Plasmodium falciparum PF3D7_0821400 – Uncharacterized protein [Q8IB48]

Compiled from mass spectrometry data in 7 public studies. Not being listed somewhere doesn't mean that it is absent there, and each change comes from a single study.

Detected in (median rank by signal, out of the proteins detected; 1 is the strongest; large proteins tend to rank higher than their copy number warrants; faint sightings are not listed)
- gametocytes  #670 of 4300 (1 study)
- cultured cells  #690 of 3800 (2 studies, 330 to 1100)
- stage V gametocytes  #810 of 2300 (1 study)
- asexual blood stage (Plasmodium falciparum with Homo sapiens)  #2000 of 5900 (1 study)
- cultured cells (Plasmodium falciparum with Homo sapiens)  #1600 of 2500 (1 study)

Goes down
- Plasmodium falciparum IGP2 gametocytes in cultured human red blood cells; DPL deletion vs wild type, day 9: 1.6-fold (n=4)
- Plasmodium falciparum IGP2 gametocytes in cultured human red blood cells; DPL deletion vs wild type, day 12: 2.1-fold (n=4)

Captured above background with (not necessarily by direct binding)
- streptavidin pull-downs from Plasmodium falciparum 3D7 blood-stage parasites expressing 2xFKBP-PfVAP and FRB-miniTurbo; rapalog-induced miniTurbo recruitment to PfVAP vs no rapalog: 2.1-fold (n=3)
- probe pull-downs from saponin-freed Plasmodium falciparum 3D7 blood-stage parasites; probe 1590 pull-down vs DMSO control: quantified only in probe 1590 (n=3)